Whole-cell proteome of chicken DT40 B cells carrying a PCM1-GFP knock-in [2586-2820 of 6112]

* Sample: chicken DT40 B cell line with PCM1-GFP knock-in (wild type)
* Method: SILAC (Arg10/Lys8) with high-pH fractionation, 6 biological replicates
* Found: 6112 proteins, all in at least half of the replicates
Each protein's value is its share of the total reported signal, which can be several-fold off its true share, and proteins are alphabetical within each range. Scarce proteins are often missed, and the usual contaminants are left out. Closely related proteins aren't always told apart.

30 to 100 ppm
Symbol	Accession	Protein name
A0A1D5P3Z9	A0A1D5P3Z9	Uncharacterized protein
A0A1D5P786	A0A1D5P786	Uncharacterized protein
A0A1D5PD55	A0A1D5PD55	Isoform of A0A1D5PAF1, Uncharacterized protein
AARS2	A0A1D5PKH7	Isoform of A0A1D5PMY4, Uncharacterized protein
ABCC4	Q5ZMK2	Isoform of A0A165EAY6, Uncharacterized protein
ALDH3A2	F1NH33	Aldehyde dehydrogenase
ANKFY1	F1NSB6	Uncharacterized protein
ARIH2	A0A1D5PCU3	Uncharacterized protein
ASPSCR1	A0A1D5PCK3	Uncharacterized protein
BCL9L	F1NU74	Uncharacterized protein
BRCC3	E1C8A6	Uncharacterized protein
C19orf70	R4GLJ2	MICOS complex subunit MIC13
C1D	Q5ZHS3	Nuclear nucleic acid-binding protein C1D
CAMKK2	A0A1D5PQU7	Uncharacterized protein
CAMSAP1	A0A1D5NUT9	Isoform of F1NV18, Uncharacterized protein
CCBL2	E1C934	Isoform of A0A1D5PRW3, Uncharacterized protein
CDK10	F1NCQ0	Uncharacterized protein
COG2	E1C7Y1	Uncharacterized protein
COPS7B	E1C3R1	Uncharacterized protein
CRYM	E1C5W9	Uncharacterized protein
CWC22	Q5ZKA3	Pre-mRNA-splicing factor CWC22 homolog
CYB561A3	A0A1D5P0S4	Uncharacterized protein
DLGAP5	F1NEN5	Uncharacterized protein
FAM210A	Q5ZML6	Protein FAM210A
G3BP2	A0A1D5PCV7	Uncharacterized protein
GHITM	A0A1L1RWQ3	Isoform of A0A1L1RQ99, Uncharacterized protein
GLTSCR2	A0A1D5P5Y3	Isoform of A0A1D5PV90, Uncharacterized protein
HECTD4	A0A1D5PE05	Uncharacterized protein
IPO8	A0A1D5PPJ3	Uncharacterized protein
NGLY1	Q5ZJM3	Peptide-N(4)-(N-acetyl-beta-glucosaminyl)asparagine amidase
PDRG1	A0A1D5PM26	Uncharacterized protein
PPP4R1L	E1BTJ9	Protein phosphatase 4 regulatory subunit 1 like (pseudo
PPP6C	Q5ZIV0	Serine/threonine-protein phosphatase
PSMG2	E1BZ56	Isoform of A0A1L1RL44, Proteasome assembly chaperone 2
QRSL1	F1NLA0	Glutamyl-tRNA(Gln) amidotransferase subunit A, mitochondrial
QSOX2	F1P458	Sulfhydryl oxidase
R4GFN8	R4GFN8	Uncharacterized protein
RACGAP1	A0A1D5PRF9	Uncharacterized protein
RAPGEF6	A0A1D5PH44	Isoform of A0A1D5PNF9, Uncharacterized protein
RBM45	A0A1L1RJL8	Isoform of F1NEX8, Uncharacterized protein
REPS1	A0A1D5NX04	Uncharacterized protein
RPL37A	P32046	Large ribosomal subunit protein eL43
RPL7L1	F1NHD3	Uncharacterized protein
RUFY3	F1NWT8	Uncharacterized protein
SEC11C	A0A1D5PRA3	Signal peptidase complex catalytic subunit SEC11
SURF4	Q800K9	Surfeit locus protein 4
TBL1X	A0A1D5PI14	Uncharacterized protein
TRMT6	F1NF40	Uncharacterized protein
UBE2E1	F1P120	Uncharacterized protein
UBR1	F1P5I1	Uncharacterized protein
UBXN4	E1C2Q4	Uncharacterized protein
VPS53	Q5ZLD7	Vacuolar protein sorting-associated protein 53 homolog
XPNPEP3	F1NH26	Xaa-Pro aminopeptidase 3

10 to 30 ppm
Gene	Protein id	Protein
A0A1D5NYW8	A0A1D5NYW8	Uncharacterized protein
A0A1D5P970	A0A1D5P970	Uncharacterized protein
A0A1D5PC70	A0A1D5PC70	Uncharacterized protein
A0A1D5PET1	A0A1D5PET1	Uncharacterized protein
A0A1D5PKE9	A0A1D5PKE9	Uncharacterized protein
A0A1D5PP82	A0A1D5PP82	Uncharacterized protein
A0A1D5PPJ9	A0A1D5PPJ9	Uncharacterized protein
A0A1D5PWK8	A0A1D5PWK8	Synthesis of cytochrome C oxidase 1
A0A1L1RK83	A0A1L1RK83	Uncharacterized protein
ADAM10	Q5F3N4	Isoform of A0A1L1RU47, Uncharacterized protein
ADPGK	F1NGR5	Isoform of A0A1L1RXL8, Uncharacterized protein
AK6	Q5F4A8	Adenylate kinase isoenzyme 6
AKT1	F1NMS0	Uncharacterized protein
AP1S2	A0A1D5PB56	Isoform of F1NHS7, Uncharacterized protein
APMAP	Q5ZIF1	Adipocyte plasma membrane-associated protein
ARFGEF1	A0A1D5P6U6	Uncharacterized protein
ARGLU1	Q5ZL35	Arginine and glutamate-rich protein 1
ARHGAP24	E1C6N8	Uncharacterized protein
ARID3A	R4GGE4	Uncharacterized protein
ARL6IP5	Q5F433	PRA1 family protein 3
ARL8B	F1P0Z7	Uncharacterized protein
ATG16L1	A0A1D5PIC1	Isoform of E1BYR9, Uncharacterized protein
ATPAF2	E1BUZ7	Uncharacterized protein
ATXN10	E1C7R6	Uncharacterized protein
B3GALT6	A0A1D5NZX0	Hexosyltransferase
BCL10	R4GI14	Uncharacterized protein
BIN1	F1NZ04	Uncharacterized protein
C2CD5	E1BQJ4	Uncharacterized protein
CCPG1	Q5ZM60	Cell cycle progression protein 1
CD300A	R4GFS8	Isoform of F1NTJ4, Uncharacterized protein
CDC23	A0A1L1RXQ1	Uncharacterized protein
CENPE	E1BQJ6	Uncharacterized protein
CHMP3	E1C230	Uncharacterized protein
CIZ1	A0A1D5P735	Uncharacterized protein
CKAP2	F1P5B9	Uncharacterized protein
CLP1	Q5ZJL4	Polyribonucleotide 5'-hydroxyl-kinase Clp1
COQ7	F1NIP2	5-demethoxyubiquinone hydroxylase, mitochondrial
CREBBP	F1NGB5	Isoform of A0A1D5PPD0, Uncharacterized protein
CTDSPL2	Q5F3Z7	CTD small phosphatase-like protein 2
CTSD	Q05744	Cathepsin D
CUX1	F1NGM7	Uncharacterized protein
CWC25	E1BYR4	Uncharacterized protein
DBR1	Q5ZLM2	Lariat debranching enzyme
DER	Q8JIS3	D-erythrulose reductase
DHDH	A0A1D5PTB3	Uncharacterized protein
DNAJC19	A0A1D5PZ83	Isoform of E1BRB3, Uncharacterized protein
DOK1	A0A1D5PZ39	Isoform of A0A1D5PUB4, Uncharacterized protein
DPH2	Q5ZKI2	2-(3-amino-3-carboxypropyl)histidine synthase subunit 2
DYNC1LI2	F1P2G9	Isoform of A0A1D5PGA9, Uncharacterized protein
E1BRV1	E1BRV1	Uncharacterized protein
E1BTY5	E1BTY5	Uncharacterized protein
E1BTZ4	E1BTZ4	Uncharacterized protein
E1BY27	E1BY27	Uncharacterized protein
E1C1B4	E1C1B4	Uncharacterized protein
E1C218	E1C218	Uncharacterized protein
ECD	F1NG67	Uncharacterized protein
EDEM3	A0A1D5PEI6	Isoform of E1BQI6, alpha-1,2-Mannosidase
EIF4E2	A0A1D5NWQ5	Isoform of A0A1D5PIK1, Uncharacterized protein
ELL	Q5ZLS5	Uncharacterized protein
EXOC7	A0A1D5PP34	Uncharacterized protein
F1NDU4	F1NDU4	Uncharacterized protein
F1P1C9	F1P1C9	Uncharacterized protein
FADD	F1NKQ7	Uncharacterized protein
FBP1	F6QGI8	Uncharacterized protein
FNTA	F1NJX8	Uncharacterized protein
GALNT1	Q5ZJL1	Polypeptide N-acetylgalactosaminyltransferase
Galphai3	Q90847	Isoform of A0A1D5PDQ8, G protein alpha subunit
GAS41	Q8UVS4	YEATS domain-containing protein 4
Gga.41084	F1NGH4	Uncharacterized protein
GOLGA5	E1C947	Uncharacterized protein
GOPC	F1N8T3	Uncharacterized protein
GPR107	A0A1L1S035	Isoform of F1NWD9, Uncharacterized protein
GSK3A	F1NPL8	Glycogen synthase kinase-3 beta
HAUS1	Q5ZJG9	Uncharacterized protein
HBS1L	E1BW59	Isoform of A0A1D5PQQ5, Uncharacterized protein
HINT2	R4GGS3	Uncharacterized protein
HMCES	Q5ZJT1	Abasic site processing protein HMCES
ILK	Q9DF58	Scaffold protein ILK
ILKAP	E1BYA9	Uncharacterized protein
INTS10	Q5ZLS8	Integrator complex subunit 10
INTS11	Q5ZIH0	Integrator complex subunit 11
IRF8	Q90871	Interferon regulatory factor 8
JMJD1C	A0A1D5NZX2	Isoform of F1N9P6, Uncharacterized protein
KDM4A	E1C6D5	Lysine-specific demethylase 4A
LAMP2	Q90617	Lysosome-associated membrane glycoprotein 2
LDB1	O42252	LIM domain-binding protein 1
LOC101748797	A0A1L1RLR7	Uncharacterized protein
LOC772071	A0A1D5P5X7	Phosphatidylinositol-binding clathrin assembly protein
LPCAT2	F1NJT9	Uncharacterized protein
LRSAM1	A0A1D5P751	Uncharacterized protein
LSM5	A0A1D5PYI7	Uncharacterized protein
MAP2K4	A0A1D5NVP0	Isoform of A0A1D5NVP0, Uncharacterized protein
MARCHF5	Q5ZJ41	E3 ubiquitin-protein ligase MARCHF5
MARF1	E1BZ85	Meiosis regulator and mRNA stability factor 1
MAT1A	E1C735	S-adenosylmethionine synthase
MCTS1	Q5ZI42	Malignant T-cell-amplified sequence 1
MCUR1	E1BZ36	Uncharacterized protein
MED16	F1P5G9	Isoform of A0A1D5NUV7, Uncharacterized protein
MED4	A0A1D5P8W2	Uncharacterized protein
MEF2D	A0A1D5PCN7	Isoform of A0A1D5NYL4, Uncharacterized protein
MGME1	A0A1L1RXX7	Isoform of E1BWL8, Mitochondrial genome maintenance exonuclease 1
MINPP1	F1NPQ2	Multiple inositol polyphosphate phosphatase 1
MON2	A0A1D5P328	Isoform of F1P566, Uncharacterized protein
MRPL22	F1P2F4	Uncharacterized protein
MRPS21	H9KYU2	Uncharacterized protein
MRPS34	E1BS82	Uncharacterized protein
MRPS36	F1N8U1	Alpha-ketoglutarate dehydrogenase subunit 4
MTR	F1NLY0	Uncharacterized protein
NCBP2	A0A1D5NX82	Isoform of Q5ZKR5, Nuclear cap-binding protein subunit 2
NCBP3	Q5ZM19	Nuclear cap-binding protein subunit 3
NDUFA13	A0A1D5P179	Isoform of A0A1D5PZX8, Uncharacterized protein
NDUFA8	A0A1D5P3K4	NADH dehydrogenase [ubiquinone] 1 alpha subcomplex subunit 8
NDUFC2	A0A1D5NUY6	NADH dehydrogenase [ubiquinone] 1 subunit C2
NFYC	A0A1D5PTC1	Isoform of A0A1D5P7I9, Uncharacterized protein
NLN	A0A1D5PX33	Isoform of E1C0D8, Uncharacterized protein
NOL10	E1BXP3	Uncharacterized protein
NSMCE2	A0A1D5PL16	Isoform of A0A1D5PUY4, Uncharacterized protein
NUB1	E1BZ00	Uncharacterized protein
ORC2	F1NDM4	Uncharacterized protein
Pax-5	Q9W601	Pax-5 protein
PCYT2	F1NB62	Uncharacterized protein
PDDC1	A0A1L1RR87	Isoform of A0A1D5P8M2, Uncharacterized protein
PHF12	A0A1D5PLW9	Isoform of A0A1D5PLW9, Uncharacterized protein
PHIP	F1NXP9	Uncharacterized protein
PHKA1	A0A1D5PVZ4	Isoform of E1BQZ7, Uncharacterized protein
PHYH	A0A1L1RTD8	Isoform of A0A1D5PKJ6, Uncharacterized protein
PIK3C3	A0A1D5NUX5	Phosphatidylinositol 3-kinase
POGLUT1	Q5F3Z2	Uncharacterized protein
POLD3	Q5ZK28	DNA polymerase delta subunit 3
POLR2D	F1P2S1	Uncharacterized protein
POLR3F	E1BU41	Uncharacterized protein
POU2F1	P15143	POU domain, class 2, transcription factor 1
PPIG	E1C591	Uncharacterized protein
PPP1R9B	A0A1D5PQD8	Uncharacterized protein
PTER	E1BWG7	Uncharacterized protein
PTRH2	E1BWS4	Uncharacterized protein
PUS3	F1P3X5	tRNA pseudouridine synthase
R4GH86	R4GH86	Uncharacterized protein
RAB8B	E1C080	Uncharacterized protein
RABGAP1L	Q5ZJ17	Rab GTPase-activating protein 1-like
RABL3	Q5ZKR4	Rab-like protein 3
RAP2C	F1P231	Uncharacterized protein
RASAL3	A0A1D5PAG9	Uncharacterized protein
RCN1	E1BXF4	Uncharacterized protein
RIOK2	F1NNG4	Uncharacterized protein
RNF17	A0A1L1RIY1	Uncharacterized protein
RPS27L	A0A1D5NT52	40S ribosomal protein S27
RRAGC	A0A1D5PLJ0	Isoform of A0A1D5PLJ0, Uncharacterized protein
RUNX1	Q90813	Ch-runtB2
SCAF8	F1NW30	Uncharacterized protein
SEC11A	Q5ZMQ3	Signal peptidase complex catalytic subunit SEC11
SELK	E1C896	Uncharacterized protein
SLC20A2	Q5F4B0	Isoform of A0A1D5PVB6, Phosphate transporter
SLC22A16	A0A1D5PQX4	Isoform of F1NS34, Uncharacterized protein
SMARCA1	A0A1D5P241	Isoform of F1P3Q4, Uncharacterized protein
SMS	F1NBG8	Uncharacterized protein
SNX5	F1P337	Sorting nexin
SNX9	E1BTY4	Sorting nexin
SPG7	R4GI64	Uncharacterized protein
SPINZ	Q90WG1	Spindlin-Z
SPTLC1	E1BQI0	Uncharacterized protein
SPTY2D1	E1BUG7	Protein SPT2 homolog
TCF25	E1C2G1	Isoform of A0A1D6UPT0, Uncharacterized protein
TLK2	E1C3U2	Uncharacterized protein
TM9SF2	A0A1D5PRZ1	Isoform of F1P0L2, Transmembrane 9 superfamily member
TRAPPC11	Q5ZI89	Trafficking protein particle complex subunit 11
TRMT5	A0A1D5PKQ7	Isoform of F1NFG8, tRNA (guanine(37)-N1)-methyltransferase
TTK	E1BQR2	Uncharacterized protein
TXNRD1	A0A1D5P6P3	Isoform of A0A1D5PXN5, Uncharacterized protein
UBA5	Q6IVA4	Ubiquitin-like modifier-activating enzyme 5
UBE2G1	Q5ZLH8	Uncharacterized protein
UNC119B	R4GFE5	Isoform of A0A1L1RK55, Uncharacterized protein
UNG	F1NJG2	Isoform of F1NJG2, Uracil-DNA glycosylase
USE1	F6YX81	Uncharacterized protein
USP25	A0A1D5PXR9	Isoform of F1NCR4, Uncharacterized protein
VIMP	E1C5C5	Selenoprotein S
VPS16	A0A1D5PZL3	Uncharacterized protein
WDR48	Q5F3K4	WD repeat-containing protein 48
ZFYVE26	R4GHN7	Uncharacterized protein
ZNF143	E1C5B8	Uncharacterized protein
ZNF598	F1NQS9	Uncharacterized protein
ZNF687	A0A1D5PMV6	Isoform of A0A1D5PTU9, Uncharacterized protein